Mitochondrial import inner membrane translocase subunit TIM23 (Timm23-ps8), Rattus norvegicus

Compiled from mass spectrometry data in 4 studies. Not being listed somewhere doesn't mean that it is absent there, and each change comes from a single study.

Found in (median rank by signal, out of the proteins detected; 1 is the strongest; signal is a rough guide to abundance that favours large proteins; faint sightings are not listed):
• INS-1E cells | #2300 of 10000 (1 study)
• cardiomyocytes | #2200 of 4000 (1 study)
• prostate | #2500 of 3900 (1 study)
• bone marrow mesenchymal stromal cells | #5100 of 7300 (1 study)

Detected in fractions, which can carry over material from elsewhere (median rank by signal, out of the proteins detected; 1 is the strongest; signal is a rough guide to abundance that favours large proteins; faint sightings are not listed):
• INS-1E cells, nucleus | #1300 of 9300 (1 study)
• INS-1E cells, membranes | #1300 of 9300 (1 study)

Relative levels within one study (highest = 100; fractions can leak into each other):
• fractions of INS-1E cells: nucleus 100, membranes 80, whole 38

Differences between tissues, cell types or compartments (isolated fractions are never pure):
• membrane fraction vs total lysate — Rattus norvegicus INS-1E cells — 1.6x higher (n=3)
• nucleus vs total lysate — Rattus norvegicus INS-1E cells — 2.5x higher (n=3)